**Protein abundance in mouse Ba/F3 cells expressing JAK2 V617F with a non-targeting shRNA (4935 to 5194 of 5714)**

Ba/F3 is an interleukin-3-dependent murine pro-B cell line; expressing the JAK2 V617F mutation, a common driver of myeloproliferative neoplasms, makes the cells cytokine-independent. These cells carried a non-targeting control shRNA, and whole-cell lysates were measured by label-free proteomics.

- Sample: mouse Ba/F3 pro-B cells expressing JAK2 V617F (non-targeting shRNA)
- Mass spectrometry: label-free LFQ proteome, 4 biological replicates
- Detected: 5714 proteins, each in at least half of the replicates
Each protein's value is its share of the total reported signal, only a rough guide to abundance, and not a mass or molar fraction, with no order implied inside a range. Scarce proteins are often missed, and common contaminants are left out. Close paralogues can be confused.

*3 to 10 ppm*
gene	accession	description
A430005L14Rik	Q80WR5	UPF0688 protein C1orf174 homolog
Aamdc	Q8R0P4	Mth938 domain-containing protein
Abcb1a/Abcb1b	P21447	ATP-dependent translocase ABCB1
Abcb6	Q9DC29	ATP-binding cassette sub-family B member 6
Abcd1	P48410	ATP-binding cassette sub-family D member 1
Abr/Bcr	Q5SSL4	Active breakpoint cluster region-related protein
Acbd5	Q5XG73	Acyl-CoA-binding domain-containing protein 5
Actr5	Q80US4	Actin-related protein 5
Actr8	Q8R2S9	Actin-related protein 8
Adat1	Q9JHI2	tRNA-specific adenosine deaminase 1
Aff4	Q9ESC8	AF4/FMR2 family member 4
Agap2	Q3UHD9	Arf-GAP with GTPase, ANK repeat and PH domain-containing protein 2
Agap3	Q8VHH5	Arf-GAP with GTPase, ANK repeat and PH domain-containing protein 3
Ago1	Q8CJG1	Protein argonaute-1
Akirin2	B1AXD8	Akirin-2
Akr1e2	Q9DCT1	1,5-anhydro-D-fructose reductase
Alas1	Q8VC19	5-aminolevulinate synthase, non-specific, mitochondrial
Alkbh6	Q8K2U2	Probable RNA/DNA demethylase ALKBH6
Ankrd39	Q9D2X0	Ankyrin repeat domain-containing protein 39
Ap1g2	O88512	AP-1 complex subunit gamma-like 2
Apex2	Q68G58	DNA-(apurinic or apyrimidinic site) endonuclease 2
Aph1a	Q8BVF7	Gamma-secretase subunit APH-1A
Arap3	Q8R5G7	Arf-GAP with Rho-GAP domain, ANK repeat and PH domain-containing protein 3
Arhgap19	Q8BRH3	Rho GTPase-activating protein 19
Arhgap9	Q8QZW8	Rho GTPase activating protein 9
Arl6	O88848	ADP-ribosylation factor-like protein 6
Atf2	P16951	Cyclic AMP-dependent transcription factor ATF-2
Atg12	Q9CQY1	Ubiquitin-like protein ATG12
Atp2c1	Q80XR2	Calcium-transporting ATPase type 2C member 1
Atp6v0a2	P15920	V-type proton ATPase 116 kDa subunit a 2
Aven	Q9D9K3	Cell death regulator Aven
Bcl2l11	O54918	Bcl-2-like protein 11
Bcl7b/Bcl7a	Q921K9	B-cell CLL/lymphoma 7 protein family member B
Bicd1	Q8BR07	Protein bicaudal D homolog 1
Bloc1s4	Q8VED2	Biogenesis of lysosome-related organelles complex 1 subunit 4
Bltp3a	B2KF50	Bridge-like lipid transfer protein family member 3A
Bnip3	O55003	BCL2/adenovirus E1B 19 kDa protein-interacting protein 3
Borcs6	Q9D6W8	BLOC-1-related complex subunit 6
Brip1	Q5SXJ3	Fanconi anemia group J protein homolog
Cbr4	Q91VT4	3-oxoacyl-[acyl-carrier-protein] reductase
Ccdc102a	Q3TMW1	Coiled-coil domain-containing protein 102A
Ccdc186	Q8C9S4	Coiled-coil domain-containing protein 186
Ccdc91	Q9D8L5	Coiled-coil domain-containing protein 91
Ccm2	Q8K2Y9	Cerebral cavernous malformations protein 2 homolog
Ccndbp1	Q3TVC7	Cyclin-D1-binding protein 1
Ccnl1	Q52KE7	Cyclin-L1
Ccny	Q8BGU5	Cyclin-Y
Cct6b	Q61390	T-complex protein 1 subunit zeta-2
Cd200r1	Q9ES57	Cell surface glycoprotein CD200 receptor 1
Cdkn1a	P39689	Cyclin-dependent kinase inhibitor 1
Cenpq	Q9CPQ5	Centromere protein Q
Cep162	Q6ZQ06	Centrosomal protein of 162 kDa
Cep290	Q6A078	Centrosomal protein of 290 kDa
Cep43	Q66JX5	Centrosomal protein 43
Chac2	Q9CQG1	Putative glutathione-specific gamma-glutamylcyclotransferase 2
Chid1	Q922Q9	Chitinase domain-containing protein 1
Cish	Q62225	Cytokine-inducible SH2-containing protein
Ciz1	Q8VEH2	CDKN1A interacting zinc finger protein 1
Clptm1l	Q8BXA5	Lipid scramblase CLPTM1L
Cnot6	Q8K3P5	CCR4-NOT transcription complex subunit 6
Coq4	Q8BGB8	Ubiquinone biosynthesis protein COQ4 homolog, mitochondrial
Cox10	Q8CFY5	Protoheme IX farnesyltransferase, mitochondrial
Cox20	Q9D7J4	Cytochrome c oxidase assembly protein COX20, mitochondrial
Crtap	Q9CYD3	Cartilage-associated protein
Ctbs	Q8R242	Di-N-acetylchitobiase
Ctif	Q6PEE2	CBP80/20-dependent translation initiation factor
Cuedc1	Q8R3V6	CUE domain-containing protein 1
D2hgdh	Q8CIM3	D-2-hydroxyglutarate dehydrogenase, mitochondrial
Daxx	O35613	Death domain-associated protein 6
Dcaf10	A2AKB9	DDB1- and CUL4-associated factor 10
Dctd	Q8K2D6	Deoxycytidylate deaminase
Ddb2	Q99J79	DNA damage-binding protein 2
Dennd3	A2RT67	DENN domain-containing protein 3
Dnmbp	Q6TXD4	Dynamin-binding protein
Dnttip1	Q99LB0	Deoxynucleotidyltransferase terminal-interacting protein 1
Dop1a	Q8BL99	Protein DOP1A
Drosha	Q5HZJ0	Ribonuclease 3
Elmo2	Q8BHL5	Engulfment and cell motility protein 2
Engase	Q8BX80	Cytosolic endo-beta-N-acetylglucosaminidase
Ercc2	O08811	General transcription and DNA repair factor IIH helicase subunit XPD
Eri3	Q8C460	ERI1 exoribonuclease 3
Esco2	Q8CIB9	N-acetyltransferase ESCO2
Fam118b	Q8C569	Protein FAM118B
Fam177a1	Q8BR63	Protein FAM177A1
Fcho2	Q3UQN2	F-BAR domain only protein 2
Fdx2	Q9CPW2	Ferredoxin-2, mitochondrial
Fibp	Q9JI19	Acidic fibroblast growth factor intracellular-binding protein
Foxp4	Q9DBY0	Forkhead box protein P4
Fuca2	Q99KR8	Plasma alpha-L-fucosidase
Galnt6	Q8C7U7	Polypeptide N-acetylgalactosaminyltransferase 6
Gcc1	Q9D4H2	GRIP and coiled-coil domain-containing protein 1
Gigyf1	Q99MR1	GRB10-interacting GYF protein 1
Gimap9	G3X987	GTPase IMAP family member 9
Gmeb1	Q9JL60	Glucocorticoid modulatory element-binding protein 1
Gpn1	Q8VCE2	GPN-loop GTPase 1
Gpn3	Q9D3W4	GPN-loop GTPase 3
Gpr107	Q8BUV8	Protein GPR107
Gstcd	Q5RL51	Glutathione S-transferase C-terminal domain-containing protein
Gtf2a2	Q80ZM7	Transcription initiation factor IIA subunit 2
H2-DMb1	Q31094	H2-M beta1
H6pd	Q8CFX1	GDH/6PGL endoplasmic bifunctional protein
Hdhd5	Q91WM2	Haloacid dehalogenase-like hydrolase domain-containing 5
Hif1an	Q8BLR9	Hypoxia-inducible factor 1-alpha inhibitor
Higd1a	Q9JLR9	HIG1 domain family member 1A, mitochondrial
Hps3	Q91VB4	BLOC-2 complex member HPS3
Ice1	E9Q286	Little elongation complex subunit 1
Ino80c	Q8BHA0	INO80 complex subunit C
Inpp4b	Q6P1Y8	Type II inositol 3,4-bisphosphate 4-phosphatase
Ipo13	Q8K0C1	Importin-13
Iqcb1	Q8BP00	IQ calmodulin-binding motif-containing protein 1
Itpk1	Q8BYN3	Inositol-tetrakisphosphate 1-kinase
Kansl3	A2RSY1	KAT8 regulatory NSL complex subunit 3
Kctd10	Q922M3	BTB/POZ domain-containing adapter for CUL3-mediated RhoA degradation protein 3
Kdm4a	Q8BW72	Lysine-specific demethylase 4A
Klhdc3	Q8VEM9	Kelch domain-containing protein 3
Krt8	P11679	Keratin, type II cytoskeletal 8
Lgalsl	Q8VED9	Galectin-related protein
Lsm11	Q8BUV6	U7 snRNA-associated Sm-like protein LSm11
Lztr1	Q9CQ33	Leucine-zipper-like transcriptional regulator 1
Macrod1	Q922B1	ADP-ribose glycohydrolase MACROD1
Maged1	Q9QYH6	Melanoma-associated antigen D1
Map1a	Q9QYR6	Microtubule-associated protein 1A
Mau2	Q9D2X5	MAU2 chromatid cohesion factor homolog
Mcm10	Q0VBD2	Protein MCM10 homolog
Med13	Q5SWW4	Mediator of RNA polymerase II transcription subunit 13
Med18	Q9CZ82	Mediator of RNA polymerase II transcription subunit 18
Med30	Q9CQI9	Mediator of RNA polymerase II transcription subunit 30
Mettl14	Q3UIK4	N(6)-adenosine-methyltransferase non-catalytic subunit METTL14
Micu1	Q8VCX5	Calcium uptake protein 1, mitochondrial
Micu2	Q8CD10	Calcium uptake protein 2, mitochondrial
Mink1	Q9JM52	Misshapen-like kinase 1
Mios	Q8VE19	GATOR2 complex protein MIOS
Mknk1	O08605	MAP kinase-interacting serine/threonine-protein kinase 1
Mlf2	Q99KX1	Myeloid leukemia factor 2
Mplkip	Q9D011	M-phase-specific PLK1-interacting protein
Mrgbp	Q9DAT2	MRG/MORF4L-binding protein
Mrpl54	Q9CPW3	Large ribosomal subunit protein mL54
Msl1	Q6PDM1	Male-specific lethal 1 homolog
Mt-Cyb	P00158	Cytochrome b
Myl10	Q62082	Myosin regulatory light chain 10
Myo7a	P97479	Unconventional myosin-VIIa
Naa80	Q9R123	N-alpha-acetyltransferase 80
Nadk	P58058	NAD kinase
Ncf1	Q09014	Neutrophil cytosol factor 1
Nck2	O55033	Cytoplasmic protein NCK2
Ncor2	Q9WU42	Nuclear receptor corepressor 2
Ndufaf6	A2AIL4	NADH dehydrogenase (ubiquinone) complex I, assembly factor 6
Nfil3	O08750	Nuclear factor interleukin-3-regulated protein
Nfkbie	O54910	NF-kappa-B inhibitor epsilon
Nfyb	P63139	Nuclear transcription factor Y subunit beta
Ngrn	Q99KS2	Neugrin
Nktr	P30415	NK-tumor recognition protein
Nlrp1b/Nlrp1a	A1Z198	NACHT, LRR and PYD domains-containing protein 1b allele 2
Nr2c2	P49117	Nuclear receptor subfamily 2 group C member 2
Nrbf2	Q8VCQ3	Nuclear receptor-binding factor 2
Nudt1	P53368	Oxidized purine nucleoside triphosphate hydrolase
Nudt22	Q9DD16	Uridine diphosphate glucose pyrophosphatase NUDT22
Ocrl	Q6NVF0	Inositol polyphosphate 5-phosphatase OCRL
Ogg1	O08760	N-glycosylase/DNA lyase
Oxld1	Q9CR10	Oxidoreductase-like domain-containing protein 1
Pacc1	Q9D771	Proton-activated chloride channel
Padi4	Q9Z183	Protein-arginine deiminase type-4
Papolg	Q6PCL9	Poly(A) polymerase gamma
Parp3	Q3ULW8	Protein mono-ADP-ribosyltransferase PARP3
Pdxp	P60487	Chronophin
Peak1	Q69Z38	Inactive tyrosine-protein kinase PEAK1
Pick1	Q62083	PRKCA-binding protein
Pigg	D3Z4I0	Phosphatidylinositol glycan anchor biosynthesis, class G
Pik3r6	Q3U6Q4	Phosphoinositide 3-kinase regulatory subunit 6
Pisd	Q8BSF4	Phosphatidylserine decarboxylase proenzyme, mitochondrial
Pld3	O35405	5'-3' exonuclease PLD3
Pnkd	Q69ZP3	Probable thioesterase PNKD
Pnpla2	Q8BJ56	Patatin-like phospholipase domain-containing protein 2
Prag1	Q571I4	Inactive tyrosine-protein kinase PRAG1
Ptpra	P18052	Receptor-type tyrosine-protein phosphatase alpha
Pxmp4	Q9JJW0	Peroxisomal membrane protein 4
Pyroxd2	Q3U4I7	Pyridine nucleotide-disulfide oxidoreductase domain-containing protein 2
Q8VE95	Q8VE95	UPF0598 protein C8orf82 homolog
R3hdm4	Q4VBF2	R3H domain-containing protein 4
Rab12	P35283	Ras-related protein Rab-12
Rad18	Q9QXK2	E3 ubiquitin-protein ligase RAD18
Rad9a	Q9Z0F6	Cell cycle checkpoint control protein RAD9A
Ralbp1	Q62172	RalA-binding protein 1
Ramac	Q9CQY2	RNA guanine-N7 methyltransferase activating subunit
Rbx1	P62878	E3 ubiquitin-protein ligase RBX1
Rc3h1	Q4VGL6	Roquin-1
Rchy1	Q9CR50	RING finger and CHY zinc finger domain-containing protein 1
Reep4	Q8K072	Receptor expression-enhancing protein 4
Retsat	Q64FW2	All-trans-retinol 13,14-reductase
Rfxap	Q8VCG9	Regulatory factor X-associated protein
Rictor	Q6QI06	Rapamycin-insensitive companion of mTOR
Rlig1	Q8BHN7	RNA ligase 1
Rmc1	Q8VC42	Regulator of MON1-CCZ1 complex
Rmi1	Q9D4G9	RecQ-mediated genome instability protein 1
Rnf115	Q9D0C1	E3 ubiquitin-protein ligase RNF115
Rpp14	Q9CQH8	Ribonuclease P protein subunit p14
Rps6kb2	Q9Z1M4	Ribosomal protein S6 kinase beta-2
Rspry1	Q8BVR6	RING finger and SPRY domain-containing protein 1
Rtn4ip1	Q924D0	NAD(P)H oxidoreductase RTN4IP1, mitochondrial
Sac3d1	A6H687	SAC3 domain-containing protein 1
Sass6	Q80UK7	Spindle assembly abnormal protein 6 homolog
Sccpdh	Q8R127	Saccharopine dehydrogenase-like oxidoreductase
Sdr39u1	Q5M8N4	Epimerase family protein SDR39U1
Secisbp2	Q3U1C4	Selenocysteine insertion sequence-binding protein 2
Senp6	Q6P7W0	Sentrin-specific protease 6
Siglec5	Q920G3	Sialic acid-binding Ig-like lectin 5
Slc12a9	Q99MR3	Solute carrier family 12 member 9
Slc25a19	Q9DAM5	Mitochondrial thiamine pyrophosphate carrier
Slc35e1	Q8CD26	Solute carrier family 35 member E1
Slc43a2	Q8CGA3	Large neutral amino acids transporter small subunit 4
Smdt1	Q9DB10	Essential MCU regulator, mitochondrial
Smim26	Q3V460	Gene model 561, (NCBI)
Sos1	Q62245	Son of sevenless homolog 1
Spryd4	Q91WK1	SPRY domain-containing protein 4
Srcap	E9Q9V7	Snf2-related CREBBP activator protein
Ssh2	Q5SW75	Protein phosphatase Slingshot homolog 2
St3gal2	Q11204	CMP-N-acetylneuraminate-beta-galactosamide-alpha-2,3-sialyltransferase 2
Stau2	Q8CJ67	Double-stranded RNA-binding protein Staufen homolog 2
Taf11	Q99JX1	Transcription initiation factor TFIID subunit 11
Taf8	Q9EQH4	Transcription initiation factor TFIID subunit 8
Tdrd7	Q8K1H1	Tudor domain-containing protein 7
Tfeb	Q9R210	Transcription factor EB
Tkfc	Q8VC30	Triokinase/FMN cyclase
Tm2d2	Q8R0I4	TM2 domain-containing protein 2
Tmem68	Q9D850	DGAT1/2-independent enzyme synthesizing storage lipids
Tnfrsf9	P20334	Tumor necrosis factor receptor superfamily member 9
Tnfsf14	Q9QYH9	Tumor necrosis factor ligand superfamily member 14
Top3a	O70157	DNA topoisomerase 3-alpha
Trappc6b	Q9D289	Trafficking protein particle complex subunit 6B
Trim44	Q9QXA7	Tripartite motif-containing protein 44
Trmu	Q9DAT5	Mitochondrial tRNA-specific 2-thiouridylase 1
Tsc22d2	E9Q7M2	TSC22 domain family protein 2
Tti2	Q8BGV4	TELO2-interacting protein 2
Ttyh3	Q6P5F7	Protein tweety homolog 3
Tvp23b	Q9D8T4	Golgi apparatus membrane protein TVP23 homolog B
Tysnd1	Q9DBA6	Peroxisomal leader peptide-processing protease
Ube2e3/Ube2e2	P52483	Ubiquitin-conjugating enzyme E2 E3
Ubp1	Q811S7	Upstream-binding protein 1
Ugcg	O88693	Ceramide glucosyltransferase
Utp14b	Q6EJB6	U3 small nucleolar RNA-associated protein 14 homolog B
Uxt	Q9WTZ0	Protein UXT
Vcf1	A2A6P4	VCP nuclear cofactor family member 1
Wdr44	Q6NVE8	WD repeat-containing protein 44
Wdr7	Q920I9	WD repeat-containing protein 7
Wdr81	Q5ND34	WD repeat-containing protein 81
Wrn	O09053	Bifunctional 3'-5' exonuclease/ATP-dependent helicase WRN
Yeats2	Q3TUF7	YEATS domain-containing protein 2
Ypel5	P62700	Protein yippee-like 5
Zbed3	Q9D0L1	Zinc finger BED domain-containing protein 3
Zbtb7a	O88939	Zinc finger and BTB domain-containing protein 7A
Zc3h8	Q9JJ48	Zinc finger CCCH domain-containing protein 8
Zc3hav1l	Q8BFR1	Zinc finger CCCH-type antiviral protein 1-like
Zdhhc13	Q9CWU2	Palmitoyltransferase ZDHHC13
Zdhhc6	Q9CPV7	Palmitoyltransferase ZDHHC6
Zfand5	O88878	AN1-type zinc finger protein 5
Zfp62	Q8C827	Zinc finger protein 62
Znf131	Q8K3J5	Zinc finger protein 131
Znf143	O70230	Zinc finger protein 143
Znf280d	Q68FE8	Zinc finger protein 280D
Znf800	Q0VEE6	Zinc finger protein 800